Title: SLAIN motif-containing protein 2 (Slain2), Mus musculus

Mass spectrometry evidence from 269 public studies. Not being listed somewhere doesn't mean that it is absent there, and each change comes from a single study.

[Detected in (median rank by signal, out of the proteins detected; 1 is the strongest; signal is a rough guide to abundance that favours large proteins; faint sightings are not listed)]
* gonadal white adipocytes	rank 800 of 7600 (1 study)
* MIN6 cells	rank 910 of 8300 (1 study)
* glomeruli	rank 1400 of 9700 (1 study)
* glomerulus	rank 1200 of 6300 (3 studies, 810 to 2200)
* round spermatids	rank 1500 of 6100 (2 studies, 1300 to 1600)
* intestinal crypts	rank 1400 of 4100 (1 study)
* bEnd.3 cells	rank 1700 of 5300 (2 studies, 1400 to 2000)
* induced regulatory T cells	rank 1500 of 3800 (1 study)
* mini-oocytes	rank 1900 of 6000 (1 study)
* lung fibroblasts	rank 2100 of 7100 (1 study)
* MEF cells	rank 1800 of 5100 (1 study)
* late 1-cell embryo	rank 1900 of 5200 (2 studies, 1700 to 2200)
* hepatocytes	rank 2400 of 7600 (3 studies, 1200 to 2800)
* mIMCD-3 cells	rank 1900 of 5100 (2 studies, 1100 to 2800)
* late 2-cell embryo	rank 2000 of 5200 (2 studies, 1600 to 2400)
* kidney glomerulus	rank 2600 of 8800 (1 study)
* embryonic cerebral cortex	rank 2200 of 6200 (2 studies, 1800 to 2600)
* mast cells	rank 2300 of 6600 (1 study)
* full-grown oocytes	rank 1900 of 4200 (1 study)
* paw skin	rank 2500 of 6900 (2 studies, 2200 to 2800)
* lung tumor-derived cells	rank 1400 of 2000 (1 study)
* podocytes	rank 2700 of 7400 (1 study)
* lung tumor	rank 2100 of 4400 (1 study)
* testis	rank 2600 of 6600 (6 studies, 1600 to 3000)
* skeletal muscle	rank 2300 of 5100 (4 studies, 2000 to 4700)
* spermatogonia	rank 2800 of 7300 (1 study)
* GT1-7 cells	rank 2000 of 3700 (1 study)
* sublingual gland	rank 2100 of 3900 (1 study)
* CGR8 cells	rank 2600 of 6000 (1 study)
* soleus muscle	rank 2300 of 4500 (4 studies, 1600 to 3500)
* B16-F10 cells	rank 3000 of 7400 (1 study)
* pancreas	rank 3000 of 7400 (2 studies, 1900 to 4000)
* intestine	rank 3100 of 7800 (2 studies, 3000 to 3100)
* Ba/F3 cells	rank 2600 of 5700 (1 study)
* MPC3 cells	rank 1800 of 2500 (1 study)
* left ventricle	rank 2500 of 4900 (3 studies, 2400 to 2700)
* submandibular gland	rank 2200 of 3900 (1 study)
* lung	rank 2900 of 6500 (12 studies, middle half 2100 to 3200)
* heart	rank 2500 of 4800 (14 studies, middle half 1900 to 3100)
* retina	rank 2800 of 6100 (2 studies, 2300 to 3300)
* immortalized bone marrow-derived macrophages	rank 2300 of 3900 (4 studies, 1300 to 3800)
* tenocytes	rank 2900 of 6200 (1 study)
* cardiac outflow tract	rank 2900 of 6200 (1 study)
* cortical neurons	rank 2900 of 6500 (4 studies, 1200 to 3400)
* spermatocytes	rank 3000 of 7000 (1 study)
* embryonic fibroblasts	rank 3000 of 6800 (14 studies, middle half 2700 to 4000)
* ovary	rank 3300 of 7900 (1 study)
* pancreatic islets	rank 3400 of 8400 (3 studies, 2000 to 4500)
* right atrium	rank 2800 of 5500 (2 studies, 2700 to 2800)
* macrophages	rank 2800 of 5500 (2 studies, 2600 to 2900)
* bone marrow-derived macrophages	rank 3000 of 6300 (6 studies, 2400 to 3700)
* skin fibroblasts	rank 2800 of 5400 (1 study)
* CD4+ T cells	rank 3200 of 7200 (4 studies, 2000 to 4200)
* C2C12 myotubes	rank 2800 of 5300 (2 studies, 2200 to 3400)
* muscle-tendon junction	rank 2200 of 3400 (1 study)
* left atrium	rank 2800 of 5300 (2 studies, 2700 to 2900)
* embryo head	rank 3300 of 7400 (1 study)
* large intestine	rank 3300 of 7300 (1 study)
* MII oocytes	rank 2800 of 5200 (2 studies, 2400 to 3200)
* cortical neurons (Mus musculus with West Nile virus)	rank 2700 of 4800 (1 study)
* CLU177 cells	rank 2500 of 4100 (1 study)
* right ventricle	rank 2800 of 5000 (2 studies)
* γδT17 cells	rank 3100 of 6100 (1 study)
* NIH-3T3 cells	rank 3200 of 6800 (3 studies, 2900 to 3400)
* lung adenocarcinoma cells	rank 2900 of 5500 (1 study)
* LLC cells	rank 2900 of 5500 (1 study)
* somites	rank 3400 of 7500 (1 study)
* blood progenitor cells	rank 3600 of 8300 (1 study)
* muscle stem cells	rank 3100 of 5900 (2 studies, 2800 to 3300)
* anterior presomitic mesoderm	rank 3500 of 7500 (1 study)
* bone marrow neutrophils	rank 2600 of 4100 (2 studies, 2500 to 2700)
* CD8+ T cells	rank 3300 of 6800 (10 studies, middle half 2700 to 4400)
* activated B cells	rank 3600 of 7800 (2 studies, 3400 to 3700)
* olfactory bulb	rank 2500 of 3600 (1 study)
* posterior presomitic mesoderm	rank 3500 of 7400 (1 study)
* Paneth cells (Mus musculus with Salmonella enterica)	rank 2800 of 4600 (1 study)
* Paneth cells	rank 2800 of 4600 (1 study)
* blastocyst	rank 3000 of 5200 (2 studies, 1900 to 4000)
* heart left ventricle	rank 2700 of 4200 (1 study)
* RAW264.7 cells	rank 3300 of 6200 (1 study)
* LM3 cells	rank 3200 of 5800 (1 study)
* natural killer cells	rank 2800 of 4600 (1 study)
* stomach	rank 3700 of 7700 (3 studies, 3500 to 3700)
* B16 cells	rank 3100 of 5600 (1 study)
* Hepa 1-6 cells	rank 3700 of 7800 (1 study)
* E0771 cells	rank 3300 of 6000 (1 study)
* activated CD4+ T cells	rank 2900 of 4600 (2 studies)
* proximal colon	rank 3300 of 5900 (1 study)
* Hoxb8-derived macrophages	rank 3000 of 5100 (2 studies, 3000 to 3100)
* cultured microglia	rank 3600 of 7000 (1 study)
* Th17 cells	rank 3300 of 6000 (1 study)
* B cells	rank 3500 of 6800 (2 studies, 2900 to 4100)
* spleen B cells	rank 3300 of 5900 (2 studies)
* MutuDC cells	rank 3400 of 6400 (1 study)
* colon epithelial cells	rank 3600 of 6800 (3 studies, 1800 to 3700)
* microglia	rank 3400 of 6300 (7 studies, 2000 to 4200)
* sciatic nerve	rank 3500 of 6700 (4 studies, 2100 to 4400)
* kidney tubules	rank 3400 of 6100 (2 studies, 3200 to 3500)
* distal colon	rank 3300 of 6000 (1 study)
* embryonic stem cells	rank 3500 of 6400 (7 studies, 2200 to 4700)
* IMG microglial cells	rank 4000 of 8300 (1 study)
* gonadal adipose tissue	rank 3500 of 6400 (1 study)
* peritoneal exudate cells	rank 3000 of 4700 (1 study)
* BMA3.1A7 cells	rank 3300 of 5500 (1 study)
* J774A.1 cells	rank 3400 of 5900 (1 study)
* liver	rank 3400 of 5900 (30 studies, middle half 2800 to 3900)
* spinal cord stem cell cultures	rank 3900 of 7700 (1 study)
* aorta	rank 3100 of 4800 (1 study)
* hepatoma cells	rank 4200 of 8600 (1 study)
* lymph node T cells	rank 3800 of 7000 (1 study)
* head	rank 3400 of 5800 (1 study)
* Th2 cells	rank 3900 of 7200 (2 studies, 3200 to 4500)
* C2C12 cells	rank 3600 of 6100 (2 studies, 2800 to 4400)
* striatum	rank 4400 of 8800 (1 study)
* spinal cord macrophages	rank 4300 of 8400 (1 study)
* Neuro-2a cells	rank 4000 of 7200 (2 studies, 3600 to 4400)
* cytotoxic T cells	rank 3800 of 6700 (2 studies, 3300 to 4300)
* femur	rank 3700 of 6200 (1 study)
* dorsal root ganglion	rank 4500 of 8800 (2 studies, 4200 to 4800)
* brain	rank 4200 of 7800 (5 studies, 3800 to 5700)
* marginal zone B cells	rank 3400 of 4900 (1 study)
* splenic marginal zone B cells	rank 3400 of 4900 (1 study)
* Hoxb8 progenitor cells	rank 3300 of 4800 (1 study)
* ML-1 cells	rank 4000 of 7000 (1 study)
* neuroblastoma tumor	rank 4400 of 8200 (2 studies, 3800 to 5000)
* small cell lung cancer cells	rank 3700 of 5700 (1 study)
* kidney	rank 4000 of 6700 (9 studies, middle half 3500 to 4400)
* pluripotent stem cells	rank 4100 of 7000 (1 study)
* visceral adipose tissue	rank 3900 of 6300 (2 studies, 2100 to 5700)
* T cells	rank 4300 of 7400 (1 study)
* ileum	rank 3900 of 6100 (1 study)
* subcutaneous white adipose tissue	rank 4200 of 7100 (2 studies, 3700 to 4700)
* pelvis	rank 3900 of 6100 (1 study)
* BV-2 cells	rank 4000 of 6200 (3 studies, 3600 to 4300)
* forebrain	rank 4400 of 7600 (1 study)
* hippocampus	rank 3800 of 5500 (2 studies, 2900 to 4700)
* spleen	rank 4700 of 8200 (6 studies, 2300 to 5600)
* colon	rank 5000 of 9400 (2 studies, 4700 to 5300)
* primary neurons	rank 4900 of 9200 (1 study)
* forearm bone	rank 4100 of 6400 (1 study)
* fibroblasts	rank 4600 of 7900 (1 study)
* brown adipose tissue	rank 4100 of 6100 (3 studies, 2400 to 5100)
* thoracic aorta	rank 4700 of 7900 (1 study)
* hippocampal neurons	rank 4500 of 7300 (2 studies, 4500 to 4600)
* pancreatic cancer cells	rank 4500 of 7100 (1 study)
* peritoneal macrophages	rank 4400 of 6800 (1 study)
* colon epithelium (Mus musculus with Citrobacter rodentium)	rank 4400 of 6300 (1 study)
* bone marrow	rank 4900 of 7600 (2 studies, 4200 to 5500)
* thymus	rank 5100 of 8000 (1 study)
* brain endothelial cells	rank 4800 of 7200 (1 study)
* intestinal epithelial cells	rank 5000 of 7300 (1 study)
* subcutaneous adipose tissue	rank 5800 of 8700 (1 study)

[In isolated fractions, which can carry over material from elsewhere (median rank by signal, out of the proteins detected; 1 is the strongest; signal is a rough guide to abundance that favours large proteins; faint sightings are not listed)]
* RAW264.7 cells, phagosomes	rank 340 of 2800 (1 study)

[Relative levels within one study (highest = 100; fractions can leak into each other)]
* liver 100, kidney 70, brain 37
* late 1-cell embryo 100, late 2-cell embryo 78, 4-cell embryo 77, MII oocytes 53, down to blastocyst 40
* heart 100, lung 77, liver 76, large intestine 74, down to spleen 34
* paw skin 100, sciatic nerve 45, dorsal root ganglion 39

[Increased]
* mouse embryonic stem cell-derived gastruloids; 48 h vs 0 h: 1.5-fold (n=3)
* immortalized adult-derived mouse microglial (IMG) cells; LPS (24 h) vs untreated, in wild type cells: 1.6-fold (n=3)
* immortalized adult-derived mouse microglial (IMG) cells; LPS (24 h) vs untreated, in Kdm5b knockout cells: 1.5-fold (n=3)
* intestinal epithelial cells isolated from the colon of mice; wild-type Citrobacter rodentium infection vs uninfected: 1.7-fold (n=2)
* mouse oocytes and preimplantation embryos; late 1-cell embryo vs MII oocyte: 1.9-fold (n=3)
* livers of adult female mice after 24 h fasting; hepatocyte Tsc1 knockout vs wild type: 1.3-fold (n=4)
* livers of adult female mice after 24 h fasting; hepatocyte Tsc1 knockout with RagA GTP vs wild type: 1.3-fold (n=4)
* cultured primary mouse mast cells; IL-4 vs untreated: 1.5-fold (n=4)
* cultured primary mouse mast cells; IgE and IL-4 vs untreated: 1.5-fold (n=4)
* mouse RAW264.7 macrophage cell line; IFN-γ and LPS (24 h) vs untreated: 2.3-fold (n=3, technical repeats)

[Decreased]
* mouse oocytes and preimplantation embryos; 8-cell embryo vs 4-cell embryo: 1.5-fold (n=3)
* primary B cells from mouse lymph nodes; activated vs naive: 1.6-fold (n=3)
* B cells purified from lymph nodes of adult C57BL/6 mice; anti-IgM (40 h) vs naive: 1.5-fold (n=3)
* brain of C57BL/6J mice; 4 weeks vs 1 week of age: 3.1-fold (n=9)
* mouse embryonic fibroblasts and early iPSC colonies during reprogramming with Yamanaka factors; CYLD-deficient vs wild-type, day 4 of reprogramming: 1.5-fold (n=3)
* mouse E14Tg2a embryonic stem cells; CHIR99021 only (PD0325901 withdrawn) for 3 days vs 2iL: quantified only in 2iL control (n=3)
* epiblast-like cells differentiated for 48 h from mouse J1 embryonic stem cells vs naive mouse J1 embryonic stem cells cultured in 2i/LIF; epiblast-like cells (48 h differentiation) vs naive embryonic stem cells, both wild type: 2.9-fold (n=3)
* immortalized bone-marrow-derived macrophages from mice; Pam3CSK4 (100 ng/mL, 6 h) vs untreated: 2-fold (n=3)
* immortalized bone-marrow-derived macrophages from mice; Pam3CSK4 priming then transfected Kdo2-lipid A vs untreated: 2.5-fold (n=3)
* mouse embryonic fibroblast (MEF) cells; osmotic stress (sucrose 450 mosm/L, 24 h) vs control medium, both mock transfected: 1.6-fold (n=5)
* pancreatic islets of female mice; beta-cell Vps41 knockout vs floxed control: 1.5-fold (n=3)
* primary hepatocytes isolated from liver of adult male C57BL/6NTac mice and 2D-cultured vs liver of adult male C57BL/6NTac mice; 24 h 2D culture of primary hepatocytes vs whole liver: 1.7-fold (n=8)
* phagosomes isolated from RAW264.7 mouse macrophages; IFN-γ activation vs resting: 3.3-fold (n=3)
* testes of adult mice; Mov10l1 conditional knockout vs littermate control: 2.2-fold (n=5)

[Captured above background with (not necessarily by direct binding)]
* mitotic lysate pellet of metaphase-arrested mouse E14Tg2a embryonic stem cells; flow-sorted mitotic chromosomes vs mitotic lysate pellet: 5.1-fold (n=3)

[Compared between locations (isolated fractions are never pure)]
* Mus musculus; dorsal spinal cord vs dorsal root ganglia: quantified only in DRG (n=6)
* Mus musculus; kidney vs brain: 1.6-fold higher (n=2)
* Mus musculus; liver vs brain: 2.7-fold higher (n=2)
* Mus musculus; liver vs brain: 1.4-fold higher (n=2)

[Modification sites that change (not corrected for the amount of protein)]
* S147 phosphorylation (Q8CI08): mouse embryonic stem cells grown in SILAC medium; etoposide (0.5 µM, 4 h) vs untreated: 3-fold lower (n=2)
* S234 phosphorylation (Q8CI08): mouse embryonic stem cells grown in SILAC medium; etoposide (0.5 µM, 4 h) vs untreated: 5.1-fold lower (n=2)
* S316 phosphorylation (Q8CI08): mouse 3T3-L1 adipocytes differentiated in culture; chronic insulin vs untreated, both insulin-stimulated: 1.6-fold higher (n=4)
* S316 phosphorylation (Q8CI08): quiescent primary lung fibroblasts from mice, grown to confluence in culture; 450 mOsm/l medium vs 350 mOsm/l control, both at 37 °C: 1.3-fold higher (n=2)
* S316 phosphorylation (Q8CI08): mouse NIH3T3 cell clones stably expressing human Erk1; day 3 vs day 1 after plating, Erk1 R84S: 3.6-fold higher (n=3)
* S324 phosphorylation (Q8CI08): mouse 3T3-L1 adipocytes differentiated in culture; chronic insulin vs untreated, both insulin-stimulated: 1.7-fold higher (n=4)
* S331 phosphorylation (Q8CI08): mouse 3T3-L1 adipocytes differentiated in culture; chronic insulin vs untreated, both insulin-stimulated: 1.7-fold higher (n=4)
* S350 phosphorylation (Q8CI08): mouse 3T3-L1 adipocytes differentiated in culture; insulin (100 nM, 10 min) vs no insulin, in control cells: 3.8-fold lower (n=6)
* S350 phosphorylation (Q8CI08): mouse 3T3-L1 adipocytes differentiated in culture; insulin (100 nM, 10 min) vs no insulin, in dexamethasone-treated cells: 2.2-fold lower (n=4)
* S350 phosphorylation (Q8CI08): mouse 3T3-L1 adipocytes differentiated in culture; insulin (100 nM, 10 min) vs no insulin, in TNF-treated cells: 2.5-fold lower (n=4)
* S350 phosphorylation (Q8CI08): mouse 3T3-L1 adipocytes differentiated in culture; insulin (100 nM, 10 min) vs no insulin, in MPQ-treated cells: 2.5-fold lower (n=4); this study has 2 more such comparisons
* S354 phosphorylation (Q8CI08): mouse 3T3-L1 adipocytes differentiated in culture; insulin (100 nM, 10 min) vs no insulin, in control cells: 1.8-fold lower (n=6)
* S354 phosphorylation (Q8CI08): mouse 3T3-L1 adipocytes differentiated in culture; insulin (100 nM, 10 min) vs no insulin, in dexamethasone-treated cells: 2-fold lower (n=4)
* S354 phosphorylation (Q8CI08): mouse 3T3-L1 adipocytes differentiated in culture; insulin (100 nM, 10 min) vs no insulin, in MPQ-treated cells: 1.6-fold lower (n=4)
* S354 phosphorylation (Q8CI08): mouse 3T3-L1 adipocytes differentiated in culture; insulin (100 nM, 10 min) vs no insulin, in antimycin A-treated cells: 1.8-fold lower (n=4)
* S354 phosphorylation (Q8CI08): mouse 3T3-L1 adipocytes differentiated in culture; chronic insulin vs untreated, both insulin-stimulated: 2.4-fold higher (n=4)
* S354 phosphorylation (Q8CI08): mouse Ba/F3 pro-B cells expressing JAK2; EPO vs untreated, wild-type JAK2: 2.5-fold lower (n=4)
* S354 phosphorylation (Q8CI08): mouse Ba/F3 pro-B cells expressing JAK2; ruxolitinib and EPO vs EPO alone, wild-type JAK2: 4.2-fold higher (n=4)
* S354 phosphorylation (Q8CI08): cortex of 4-6 week-old mice; TrkC D240A;D242A knock-in vs wild type: 1.3-fold higher (n=4)
* S354 phosphorylation (Q8CI08): Erk1-knockout, Erk2-null mouse embryonic stem cells expressing analogue-sensitive Erk2 Q103A and inducible cRAF-ErT2; 4OHT induction of cRAF-ErT2 (2 h) vs non-induced, both with DMSO: 2.1-fold lower (n=3)
* S354 phosphorylation (Q8CI08): Erk1-knockout, Erk2-null mouse embryonic stem cells expressing analogue-sensitive Erk2 Q103A and inducible cRAF-ErT2; 1-NM-PP1 vs DMSO pretreatment, both with 4OHT induction: 2.8-fold higher (n=3)
* S358 phosphorylation (Q8CI08): 3T3-L1 adipocytes differentiated in culture from fibroblasts; insulin stimulation vs no insulin, both untreated: 2.2-fold lower (n=4)
* S358 phosphorylation (Q8CI08): mouse 3T3-L1 adipocytes differentiated in culture; insulin (100 nM, 10 min) vs no insulin, in dexamethasone-treated cells: 1.8-fold lower (n=4)
* S358 phosphorylation (Q8CI08): mouse 3T3-L1 adipocytes differentiated in culture; chronic insulin vs untreated, both insulin-stimulated: 1.7-fold higher (n=4)
* S358 phosphorylation (Q8CI08): Erk1-knockout, Erk2-null mouse embryonic stem cells expressing analogue-sensitive Erk2 Q103A and inducible cRAF-ErT2; 4OHT induction of cRAF-ErT2 (2 h) vs non-induced, both with DMSO: 1.6-fold lower (n=3)
* S358 phosphorylation (Q8CI08): Erk1-knockout, Erk2-null mouse embryonic stem cells expressing analogue-sensitive Erk2 Q103A and inducible cRAF-ErT2; 1-NM-PP1 vs DMSO pretreatment, both with 4OHT induction: 1.8-fold higher (n=3)
* S378 phosphorylation (Q8CI08): mouse 3T3-L1 adipocytes differentiated in culture; insulin (100 nM, 10 min) vs no insulin, in control cells: 2-fold lower (n=6)
* S378 phosphorylation (Q8CI08): mouse 3T3-L1 adipocytes differentiated in culture; chronic insulin vs untreated, both insulin-stimulated: 2.4-fold higher (n=4)
* S392 phosphorylation (Q8CI08): 3T3-L1 adipocytes differentiated in culture from fibroblasts; insulin stimulation vs no insulin, both untreated: 2.5-fold lower (n=4)
* S392 phosphorylation (Q8CI08): mouse 3T3-L1 adipocytes differentiated in culture; insulin (100 nM, 10 min) vs no insulin, in control cells: 2.6-fold lower (n=6)
* S392 phosphorylation (Q8CI08): mouse 3T3-L1 adipocytes differentiated in culture; insulin (100 nM, 10 min) vs no insulin, in dexamethasone-treated cells: 2.3-fold lower (n=4)
* S392 phosphorylation (Q8CI08): mouse 3T3-L1 adipocytes differentiated in culture; insulin (100 nM, 10 min) vs no insulin, in TNF-treated cells: 2.1-fold lower (n=4)
* S392 phosphorylation (Q8CI08): mouse 3T3-L1 adipocytes differentiated in culture; insulin (100 nM, 10 min) vs no insulin, in MPQ-treated cells: 2.6-fold lower (n=4)
* S392 phosphorylation (Q8CI08): mouse 3T3-L1 adipocytes differentiated in culture; insulin (100 nM, 10 min) vs no insulin, in antimycin A-treated cells: 2.3-fold lower (n=4)
* S392 phosphorylation (Q8CI08): mouse Ba/F3 pro-B cells expressing JAK2; JAK2 V617F vs wild-type JAK2, both untreated: 2.9-fold lower (n=4)
* S392 phosphorylation (Q8CI08): cortex of 4-6 week-old mice; TrkC D240A;D242A knock-in vs wild type: 1.5-fold lower (n=4)
* S392 phosphorylation (Q8CI08): left ventricle tissue of adult mice; enalapril and metoprolol vs saline, in sham-operated mice: 2.1-fold lower (n=6)
* S392 phosphorylation (Q8CI08): muscle bundles of mice; compound 258 (30 min) vs vehicle (30 min): 8.9-fold higher (n=5)
* S392 phosphorylation (Q8CI08): FACS-sorted naive CD8+ T cells from spleen of mice; short stimulation vs unstimulated, Taok3 kinase-dead knock-in: 5.6-fold lower (n=3)
* S392 phosphorylation (Q8CI08): isolated pancreatic islets of mice; norepinephrine (30 min) vs untreated: 1.4-fold lower (n=3)
* S414 phosphorylation (Q8CI08): ULK1/ULK2 double knockout mouse embryonic fibroblasts; HBSS starvation (1 h) vs fed DMEM, in ULK1-re-expressing cells: 1.6-fold higher (n=5)
* S414 phosphorylation (Q8CI08): mouse embryonic stem cells (E14TG2a) differentiated towards epiblast-like cells; 72 h of epiblast-like cell induction vs untreated: 5.3-fold lower (n=4)
* S414 phosphorylation (Q8CI08): isolated pancreatic islets of mice; norepinephrine (30 min) vs untreated: 1.4-fold lower (n=3)
* S434 phosphorylation (Q8CI08): Erk1-knockout, Erk2-null mouse embryonic stem cells expressing analogue-sensitive Erk2 Q103A and inducible cRAF-ErT2; 4OHT induction of cRAF-ErT2 (2 h) vs non-induced, both with DMSO: 1.4-fold lower (n=3)
* S434 phosphorylation (Q8CI08): Erk1-knockout, Erk2-null mouse embryonic stem cells expressing analogue-sensitive Erk2 Q103A and inducible cRAF-ErT2; 1-NM-PP1 vs DMSO pretreatment, both with 4OHT induction: 1.4-fold higher (n=3)
* S48 phosphorylation (Q8CI08): mouse embryonic stem cells grown in SILAC medium; etoposide (0.5 µM, 4 h) vs untreated: 6.9-fold lower (n=2)
* S48 phosphorylation (Q8CI08): left ventricle tissue of adult mice; enalapril and metoprolol vs saline, in sham-operated mice: 4.9-fold higher (n=6)
* S48 phosphorylation (Q8CI08): muscle bundles of mice; compound 258 (2 h) vs vehicle (2 h): 2.6-fold lower (n=5)
* S48 phosphorylation (Q8CI08): muscle bundles of mice; compound 258 (30 min) vs vehicle (30 min): 2-fold lower (n=5)
* S63 phosphorylation (Q8CI08): ULK1/ULK2 double knockout mouse embryonic fibroblasts; HBSS starvation (1 h) vs fed DMEM, in ULK1-re-expressing cells: 1.7-fold lower (n=5)
* S87 phosphorylation (Q8CI08): mouse 3T3-L1 adipocytes differentiated in culture; dexamethasone vs untreated, both insulin-stimulated: 1.6-fold higher (n=4)
* S87 phosphorylation (Q8CI08): mouse Ba/F3 pro-B cells expressing JAK2; JAK2 V617F vs wild-type JAK2, both untreated: 3.8-fold lower (n=4)
* S87 phosphorylation (Q8CI08): mouse Ba/F3 pro-B cells expressing JAK2 V617F; Ybx1 shRNA knockdown vs non-targeting shRNA: 3.2-fold lower (n=4)
* S87 phosphorylation (Q8CI08): mouse Ba/F3 cells expressing FLT3-ITD with the insertion in the juxtamembrane domain; quizartinib (1.5 h) vs untreated: 2-fold higher (n=4)
* S88 phosphorylation (Q8CI08): cultured hippocampal neurons from mouse embryos (DIV21); high KCl (56 mM, 5 min) vs low KCl (5.6 mM, 5 min): 1.6-fold higher (n=4)